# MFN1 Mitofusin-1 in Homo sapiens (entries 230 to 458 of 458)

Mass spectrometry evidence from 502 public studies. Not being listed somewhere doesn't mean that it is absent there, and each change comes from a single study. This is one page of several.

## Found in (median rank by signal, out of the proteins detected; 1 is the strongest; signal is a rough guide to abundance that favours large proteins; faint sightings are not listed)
293T cells (Homo sapiens with Severe acute respiratory syndrome coronavirus 2); #3800 of 7600 (1 study)
PSN1 cells; #4100 of 8900 (1 study)
glioblastoma cells; #3700 of 7200 (3 studies, 3600 to 4400)
cardiac organoids; #3200 of 5200 (2 studies, 2700 to 3600)
MDA-MB-415 cells; #2800 of 4000 (1 study)
articular chondrocytes; #3700 of 7200 (1 study)
HFF-1 cells; #3700 of 7200 (2 studies, 3100 to 4300)
KGN cells; #2800 of 4100 (1 study)
low-grade serous ovarian carcinoma cell lines; #3200 of 5500 (1 study)
hepatocytes; #3200 of 5200 (2 studies, 3100 to 3300)
intestinal epithelial cell monolayers; #3300 of 5500 (1 study)
adrenal gland; #3700 of 6900 (2 studies, 3200 to 4100)
kidney; #3500 of 6400 (1 study)
HCC1937 cells; #2800 of 4100 (1 study)
LNCaP cells; #3600 of 6400 (4 studies, 2700 to 4100)
OECM-1 cells; #3600 of 6700 (1 study)
monocyte-derived macrophages; #3400 of 5700 (4 studies, 2600 to 4000)
K029A cells; #3600 of 6600 (1 study)
HCT116 cells; #3900 of 7600 (10 studies, middle half 3700 to 4300)
SUM159PT cells; #3600 of 6400 (3 studies, 1500 to 4200)
lentoid bodies; #4200 of 8700 (1 study)
ERα-CALUX cells; #3100 of 4700 (1 study)
medulloblastoma tumor; #4100 of 8300 (1 study)
urothelial cells; #3900 of 7500 (1 study)
GAMG cells; #3800 of 7000 (2 studies, 3000 to 4500)
SW620 cells; #4000 of 7900 (1 study)
dermal microvascular endothelial cells; #3700 of 6700 (2 studies, 2700 to 4700)
Ewing sarcoma cells; #3900 of 7300 (1 study)
mesenchymal stem cells; #3800 of 6900 (2 studies, 3000 to 4500)
GP2d cells; #3600 of 6200 (1 study)
testis; #3500 of 5700 (1 study)
BT-549 cells; #3900 of 7200 (2 studies, 3400 to 4400)
gastric cancer cell lines; #4000 of 7500 (1 study)
A2780 cells; #3900 of 7300 (3 studies, 2500 to 4000)
HT-29 cells; #4200 of 8300 (4 studies, 3000 to 6000)
A375 cells; #4200 of 8100 (3 studies, 3600 to 4700)
QBI-293 cells; #3900 of 7000 (1 study)
VCaP cells; #3900 of 7100 (1 study)
MCF10A cells; #3800 of 6800 (4 studies, 1600 to 4800)
TIG-3 cells; #3800 of 6700 (1 study)
cerebral organoids; #4000 of 7300 (2 studies, 3600 to 4400)
K562 cells; #4000 of 7300 (9 studies, middle half 3500 to 4000)
trophectoderm-like cells; #4400 of 8600 (1 study)
SK-N-SH cells (Homo sapiens with Severe acute respiratory syndrome coronavirus 2); #3200 of 4600 (1 study)
pancreas; #3800 of 6300 (2 studies, 3500 to 4000)
transplanted colon organoids; #3900 of 6700 (1 study)
Huh7 cells (Homo sapiens with SARS coronavirus); #3800 of 6500 (1 study)
A549 cells (Homo sapiens with Human adenovirus C serotype 5); #3500 of 5600 (1 study)
SKOV3-IP1 cells; #3800 of 6300 (1 study)
NCI-H1568 cells; #4000 of 7200 (1 study)
thoracic aorta; #3900 of 6800 (1 study)
neural progenitor cells; #4100 of 7500 (2 studies, 3300 to 4900)
pancreatic tumor; #4300 of 8200 (2 studies, 2900 to 5800)
stem cell-derived islets; #3300 of 4700 (1 study)
SEM cells; #4300 of 8100 (1 study)
THP-1 macrophages; #4000 of 7100 (1 study)
lung; #4800 of 9800 (2 studies, 4400 to 5100)
coronary artery endothelial cells; #3300 of 4800 (1 study)
T-ALL cells; #4200 of 7500 (1 study)
mobilized peripheral blood CD34+ cells; #4400 of 8300 (1 study)
iPSC-derived macrophages; #4100 of 7200 (2 studies, 3000 to 5200)
differentiated neural progenitor cells; #3700 of 5900 (1 study)
endothelial colony forming cells; #4500 of 8300 (1 study)
iPSC-derived midbrain progenitor cells; #4000 of 6700 (1 study)
OE33 cells; #3600 of 5500 (1 study)
MelJuSo cells; #4000 of 6700 (1 study)
PC-3 cells; #4100 of 6900 (5 studies, 2600 to 5200)
A549 cells; #4200 of 7200 (15 studies, middle half 3400 to 4600)
cancer cell lines; #4100 of 6900 (2 studies, 3700 to 4600)
DAOY cells; #4200 of 7000 (1 study)
RCC4 cells; #4000 of 6300 (1 study)
Ishikawa cells; #4100 of 6800 (1 study)
THP-1 macrophages (Homo sapiens with Vaccinia virus); #4200 of 7200 (1 study)
liver metastasis; #4300 of 7000 (1 study)
umbilical vein endothelial cells; #4100 of 6500 (1 study)
AC16 cells; #4100 of 6500 (2 studies, 4000 to 4300)
HMC3 cells; #4600 of 8100 (2 studies, 3800 to 5400)
DLD-1 cells; #5000 of 9300 (2 studies, 4500 to 5400)
MDA-MB-231 cells; #4300 of 7000 (9 studies, middle half 3100 to 4600)
skin tumor; #4100 of 6500 (1 study)
SK-MEL-147 cells; #4600 of 8000 (1 study)
HFFF2 cells (Homo sapiens with Human betaherpesvirus 5); #4300 of 6800 (1 study)
peripheral blood leukemia cells; #3900 of 5500 (1 study)
CD34+ hematopoietic stem/progenitor cells; #4300 of 7000 (1 study)
osteosarcoma cells; #4400 of 7100 (1 study)
cultured adipocytes; #4000 of 6000 (1 study)
hESC-derived organoids; #4400 of 7200 (1 study)
HAP1 cells; #4600 of 7900 (4 studies, 3000 to 5300)
esophagus; #4100 of 6000 (1 study)
OVCAR-8 cells; #4300 of 6600 (1 study)
LS174T cells; #4100 of 6000 (1 study)
liver sinusoidal endothelial cells; #4400 of 6800 (1 study)
peripheral blood mononuclear cells; #4300 of 6600 (1 study)
leukemic stem/progenitor cells; #4700 of 7800 (1 study)
osteoblasts; #4500 of 7100 (1 study)
skin fibroblasts; #4600 of 7300 (2 studies, 3400 to 5800)
HPAC cells; #4200 of 6100 (1 study)
KM12SM cells; #4400 of 6700 (1 study)
iPSC-derived astrocytes (Homo sapiens with JC polyomavirus); #4700 of 7600 (1 study)
Flp-In 293 cells; #4700 of 7700 (1 study)
MD55A3 cells; #4800 of 7700 (1 study)
SK-MEL-2 cells; #4400 of 6600 (1 study)
bone marrow mesenchymal stem cells; #4600 of 7100 (1 study)
iPSC-derived dopaminergic neurons; #5200 of 8800 (1 study)
JJN-3 cells; #5100 of 8400 (1 study)
LPS141 cells; #5100 of 8200 (1 study)
patient-derived tumoroids; #4600 of 6600 (1 study)
OPM-2 cells; #5100 of 8100 (1 study)
KM12 cells; #4600 of 6700 (1 study)
WM239A cells; #4800 of 7200 (1 study)
BLM cells; #5000 of 7700 (1 study)
brain endothelial cells; #5300 of 8500 (1 study)
white matter; #4800 of 6900 (1 study)
HMy2.C1R cells; #5100 of 7700 (1 study)
aortic endothelial cells; #5300 of 8600 (1 study)
mammary xenograft tumor (Homo sapiens with Mus musculus); #5200 of 8100 (1 study)
giant cell tumor of bone cells; #4900 of 7000 (1 study)
skin organoid epidermis; #4900 of 7100 (1 study)
U937 cells; #5100 of 7300 (1 study)
liver endothelial cells; #5500 of 8400 (1 study)
lung endothelial cells; #5500 of 8500 (1 study)
blood outgrowth endothelial cells; #5500 of 8300 (1 study)
cardiac endothelial cells; #5600 of 8400 (1 study)
LP-1 cells; #5500 of 8100 (1 study)
kidney endothelial cells; #5700 of 8500 (1 study)
HEK293 Flp-In cells; #5800 of 8400 (1 study)

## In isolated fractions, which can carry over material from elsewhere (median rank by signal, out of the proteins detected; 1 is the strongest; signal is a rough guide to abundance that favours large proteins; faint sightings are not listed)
SH-SY5Y cells, mitochondria; #360 of 3000 (1 study)
U2OS cells, mitochondria; #320 of 2100 (1 study)
HCT116 cells, mitochondria; #770 of 2700 (1 study)
HEK293 cells, mitochondria; #1200 of 4200 (1 study)
fibroblasts, organelles; #1500 of 6700 (1 study)
glioblastoma cells, mitochondria-associated membranes; #1800 of 7500 (1 study)
fibroblasts, organelles (Homo sapiens with Murine respirovirus); #1700 of 6700 (1 study)
fibroblasts, nucleus; #2000 of 6600 (1 study)

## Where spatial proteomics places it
mitochondrion; NCI-H1568 cells, NCI-H1975 cells, NCI-H2009 cells, NCI-H727 cells, Flp-In 293 cells, MRC-5 cells, fibroblasts, HFFF2 cells, U2OS cells, liver, HEK293 cells, SGBS adipocytes, iNeurons

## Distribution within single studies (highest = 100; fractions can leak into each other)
HCC1569 cells 100, HCC1187 cells 84, HCC1937 cells 83, HCC70 cells 67, down to HCC1954 cells 52
HCC1599 cells 100, HCC2157 cells 87, MDA-MB-453 cells 71, MDA-MB-231 cells 61, down to MDA-MB-468 cells 52
RKO cells 100, induced pluripotent stem cells 67, HT-29 cells 44
G-361 cells 100, SK-MEL-1 cells 81, SK-MEL-3 cells 71, RPMI-7951 cells 69, down to SH-4 cells 42
COG-LL-402h cells 100, MHH-CALL-3 cells 82, MN-60 cells 76, COG-LL-356h cells 70, down to COG-LL-394h cells 22
RPE1 cells 100, U2OS cells 99, HEK293T cells 59, HCT116 cells 55
SNU-182 cells 100, HuH-6 cells 72, SNU-387 cells 56, PH5CH hepatocytes 56, down to PLC/PRF/5 cells 19
NCI-H2030 cells 100, NCI-H1975 cells 99, SK-MEL-2 cells 90, MCF7 cells 77, down to K562 cells 20
PANC-1 cells 100, SW1990 cells 92, AsPC-1 cells 82, MIA PaCa-2 cells 53, down to HPAC cells 36
SNU-182 cells 100, Huh-6 cells 72, PH5CH cells 56, SNU-387 cells 55, down to PLC/PRF/5 cells 19
NIH:OVCAR-3 cells 100, JHOC-5 cells 99, KURAMOCHI cells 90, OVSAHO cells 89, down to IGROV1 cells 45
MOLM-16 cells 100, NOMO-1 cells 73, K562 cells 42
fractions of HEK293T cells: REEP5-positive ER membrane vesicles 100, whole 25, microsomes 24
fractions of MDA-MB-231 cells: blebbisomes 100, large extracellular vesicles 46, motile vesicles 40, small extracellular vesicles 11

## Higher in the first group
migrasomes purified from human 786-O renal carcinoma cells; ITM2B knockdown vs control: 1.6× (n=3)
human A375 melanoma cells; CR-1-31-B (10 nM, 36 h) vs DMSO: 1.7× (n=4)
human A549 cells; NS1 G184R vs NS1 G184 virus (dsRNA-binding mutant, F103/M106 background): quantified only in dsRBD mutant FM G184R (n=6)
human ASC/TERT1 adipose-derived mesenchymal stem cells carrying an empty vector; osteogenic induction for 14 days vs growth medium (day 0), mock control cells: 1.8× (n=3)
primary B cells isolated from human peripheral blood and cultured; EBV infection (2 days) vs uninfected: 1.9× (n=3)
primary B cells isolated from human peripheral blood and cultured; EBV infection (4 days) vs uninfected: 1.8× (n=3)
primary B cells isolated from human peripheral blood and cultured; EBV infection (7 days) vs uninfected: 1.9× (n=3)
primary B cells isolated from human peripheral blood and cultured; EBV infection (14 days) vs uninfected: 2.1× (n=3)
primary B cells isolated from human peripheral blood and cultured; EBV infection (28 days) vs uninfected: 2.3× (n=3)
human bone marrow-derived mesenchymal stromal cells expanded in culture; adipogenic differentiation (14 days) vs undifferentiated: 4.3× (n=5)
human neocortex-derived neuroepithelial stem cell cultures; 60 days of differentiation vs undifferentiated stem cells: 1.9× (n=3)
human neocortex-derived neuroepithelial stem cell cultures; 90 days of differentiation vs undifferentiated stem cells: 2.2× (n=3)
human neocortex-derived neuroepithelial stem cell cultures; 120 days of differentiation vs undifferentiated stem cells: 2.8× (n=2)
adipocytes differentiated in culture from stromal vascular fraction cells of human subcutaneous adipose tissue; rosiglitazone vs solvent control: 2× (n=7)
laser-microdissected epithelial cells from human fallopian tube lesions and high-grade serous carcinoma; invasive carcinoma vs FOXJ1-negative epithelium: 1.5× (n=6)
human GSC456 glioblastoma stem cells; YRDC knockdown vs control knockdown, both in high threonine medium: 1.3× (n=4)
human HEK293 cells; FLAG-UPF3A overexpression vs wild type: quantified only in UPF3A overexpression (n=4)
human HEK293 cells; MFN1-FLAG re-expression vs MFN1 knockout: quantified only in MFN1 KO + MFN1 (n=5)
human HFF-1 foreskin fibroblasts; HCMV infection (72 h) vs mock, in wild-type cells: 1.7× (n=4)
human HFF-1 foreskin fibroblasts; HCMV infection (72 h) vs mock, in ZAP knockout cells: 1.8× (n=4)
day-12 induced neurons derived from human H9 embryonic stem cells; ATG12 knockout vs wild type: 1.7× (n=3)
human iPSC-derived cardiomyocytes; day 60 vs day 5 of maturation, cTnC D65A mutant: 2.4× (n=3)
human induced pluripotent stem cells differentiated into keratinocytes in culture; day 17 of differentiation vs day 0: 1.9× (n=5)
human JeKo-1 mantle cell lymphoma cells with CRISPR activation; CTL019 CAR-T cells (3 days) vs no CAR-T cells, non-targeting control: 2.4× (n=3)
chronically BRAF-inhibitor adapted human K029A melanoma cells; pitavastatin (24 h) vs DMSO, in LacZ-expressing cells: 1.3× (n=3)
human K562 chronic myeloid leukemia cells and their imatinib-resistant derivative ImR; imatinib-resistant ImR vs parental K562, both drug-free: 1.3× (n=4)
immortalized human KM155C25 skeletal muscle satellite cells; differentiation day 3 (72 h) vs proliferating myoblasts (day -1): 1.3× (n=3)
human LM3 hepatocellular carcinoma cells; MALAT1 knockdown vs negative control: 2.4× (n=3)
human LNCaP cells grown in charcoal-stripped serum medium; 10 nM R1881 vs ethanol vehicle: 1.7× (n=3)
human MCF10A cells; TGF-β1 (10 days) vs untreated: 1.4× (n=2)
human MCF-7 breast cancer cells; FGF2 (24 h) vs control: 1.9× (n=3)
human MCF-7 breast cancer cells; FGF4 (24 h) vs control: 2.1× (n=3)
human MDA-MB-231 breast cancer cells; palbociclib (7 days) vs DMSO, in serum-containing medium: 1.3× (n=2)
human oocytes; in vivo matured MII vs germinal vesicle stage: 2.4× (n=12)
human SH-SY5Y neuroblastoma cells; retinoic acid in 10% FBS for 6 days vs undifferentiated: 1.6× (n=3)
human SW620 colorectal adenocarcinoma cells; Pladienolide B (1.5 nM, 48 h) vs untreated: 1.4× (n=3)
PMA-differentiated human THP-1 macrophages; heat-inactivated MVA (12 h) vs mock-infected (12 h): 1.5× (n=2)
human U-2 OS osteosarcoma cells; IFN-γ (24 h) vs untreated control at 24 h: 2× (n=3)

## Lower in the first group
human A375 melanoma cells; gemcitabine (20 nM, 24 h) vs untreated: 1.7× (n=3)
engineered cardiac microtissues from human embryonic stem cell-derived cardiomyocytes and fibroblasts; hESC-macrophage engraftment vs no macrophages, day 3: 1.6× (n=7)
10-week cortical organoids differentiated from human induced pluripotent stem cells vs human induced pluripotent stem cells (UCLiOO017-A-1 line); cortical organoids (IDMA medium) vs undifferentiated iPSCs: 2.7× (n=3)
10-week cortical organoids differentiated from human induced pluripotent stem cells vs human induced pluripotent stem cells (UCLiOO017-A-1 line); cortical organoids (BrainPhys medium) vs undifferentiated iPSCs: 3× (n=3)
embryoid bodies differentiated from human hi12 iPSCs vs human hi12 induced pluripotent stem cells; embryoid bodies vs iPSCs: 1.4× (n=3)
human HCT-116 colon cancer cells; CB039 (24 h) vs DMSO: 2.5× (n=4)
human HCT-116 colon cancer cells; CB093 (24 h) vs DMSO: 1.6× (n=4)
human HCT116 cells with auxin-inducible degron-tagged UPF1; auxin-induced UPF1 depletion (24 h) vs DMSO: 1.6× (n=4)
human HEK293 cells; MRPS27 knockout vs wild type: 1.6× (n=4)
human HEK293 cells; MRPS31 knockout vs wild type: 1.9× (n=4)
human HEK293 wild-type cells; hypoxia (1% O2, 1 week) vs normoxia (21% O2): 1.7× (n=3)
human HFFF-TERT telomerase-immortalised foreskin fibroblasts; MVA infection (18 h) vs mock-infected: 1.4× (n=2)
human HFFF-TERT telomerase-immortalised foreskin fibroblasts; MVA infection with cytosine arabinoside (18 h) vs mock-infected: 1.4× (n=2)
human HMC3 microglial cells; narciclasine (24 h) vs DMSO: 1.9× (n=3)
human Huh7.5 hepatoma cells transduced with lentivirus; Zika virus infection vs mock, in empty-vector control cells: 1.8× (n=4)
H9 human embryonic stem cells differentiating into induced neurons by NGN2 induction; day 8 vs day 0 of neuronal differentiation: 1.3× (n=2)
human iPSC-derived NGN2-induced glial-free excitatory neurons (igNeurons) differentiated from iPSCs; 9 days of differentiation vs undifferentiated iPSCs: 1.5× (n=3)
human induced pluripotent stem cells differentiated into keratinocytes in culture; passage 0 vs day 17 of differentiation: 1.7× (n=5)
human KOLF2.1J iPSCs differentiated into neurons in culture; day 10 of neuronal differentiation vs undifferentiated iPSCs: 1.6× (n=5)
human KOLF2.1J iPSCs differentiated into neurons in culture; day 14 of neuronal differentiation vs undifferentiated iPSCs: 1.6× (n=5)
human KOLF2.1J iPSCs differentiated into neurons in culture; day 28 of neuronal differentiation vs undifferentiated iPSCs: 1.9× (n=5)
human Ff-I01 iPSCs differentiated into hepatocyte-like cells in 2D culture; day 21 of differentiation vs day 0 iPSCs: 1.5× (n=3)
human K029A melanoma cells; chronic BRAF-inhibitor resistant vs parental, both DMSO-treated: 2.7× (n=3)
left ventricular myocardial tissue of human adults; aortic valve stenosis vs mitral valve regurgitation: 1.6× (n=17)
human MM.1S multiple myeloma cells; E14 (1 µM, 18 h) vs DMSO: 1.7× (n=4)
primary human monocyte-derived macrophages differentiated in vitro from blood CD14+ monocytes; M2a (M-CSF, then IL-4 and IL-13) vs M1 (GM-CSF, then LPS and IFN-γ): quantified only in M1 (n=4)
human OMM2.5 uveal melanoma cells expressing Cas9 with a doxycycline-inducible CDS2 sgRNA; doxycycline-induced CDS2 knockout vs DMSO vehicle: 1.3× (n=3)
human SUM159 breast cancer cells; MZ1-resistant vs parental: 1.6× (n=4)
human SW620 colorectal adenocarcinoma cells vs human SW480 colorectal adenocarcinoma cells; SW620 vs SW480 cells: 1.5× (n=3)
human U2OS cells; EL133 vs DMSO: 1.5× (n=4)
human U2OS cells; Bardoxolone vs DMSO: 1.6× (n=4)

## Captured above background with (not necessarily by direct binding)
anti-FLAG pull-downs from human HEK293T cells; FLAG-USP19 pull-down vs FLAG-MXRA8 pull-down: 2.4× (n=4)
anti-FLAG pull-downs from mitochondria of human HEK293T cells; TOMM22-FLAG pull-down vs empty vector pull-down: 18× (n=4)
anti-FLAG pull-downs from mitochondria of human HEK293T cells; TOMM22-FLAG pull-down vs empty vector pull-down, both after tBu-PhoX crosslinking: 39× (n=5)
anti-MFN2 immunoprecipitations from human MShef11 embryonic stem cells vs anti-IgG control immunoprecipitations from human MShef11 embryonic stem cells; MFN2 pull-down vs IgG control pull-down, in wild-type cells: 2.4× (n=3)
APEX2 proximity-labelling streptavidin pull-downs from human U2OS Flp-In T-REx cells expressing mitochondria-anchored FRB-FIS1; APEX2-ULK1-K46I vs APEX2 alone, both tethered to mitochondria: 6.4× (n=3)

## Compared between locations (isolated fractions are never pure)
cortical brain tissue of healthy adult humans; isolated cerebral vessels vs bulk cortical tissue: 7.9× higher (n=4)
Homo sapiens; HLE cells vs PH5CH hepatocytes: 1.6× lower (n=3)
Homo sapiens; HT-29 cells vs iPSCs: 1.5× lower (n=3)
Homo sapiens; RKO cells vs iPSCs: 1.5× higher (n=3)

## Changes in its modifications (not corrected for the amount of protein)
K153 acetylation (Q8IWA4): human HAP1 cells; MS-275 (3 µM, 24 h) vs untreated: 1.3× higher (n=3)
K63 ubiquitylation (GlyGly on lysine) (Q8IWA4): left atrial appendage tissue of patients undergoing cardiac valve surgery; atrial fibrillation vs sinus rhythm: 1.6× lower (n=3)